## KJC2, ADP-glucose pyrophosphorylase family protein, Arabidopsis thaliana [F4IFA4]

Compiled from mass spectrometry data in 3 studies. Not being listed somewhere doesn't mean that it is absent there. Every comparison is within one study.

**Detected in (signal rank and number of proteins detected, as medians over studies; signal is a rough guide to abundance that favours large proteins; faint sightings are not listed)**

• root [#3300 of 4800 (1 study)]
• seed [#5400 of 7800 (1 study)]

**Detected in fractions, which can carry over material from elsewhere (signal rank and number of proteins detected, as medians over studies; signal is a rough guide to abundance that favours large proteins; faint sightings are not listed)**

• cell suspension culture, soluble fraction [#520 of 6000 (1 study)]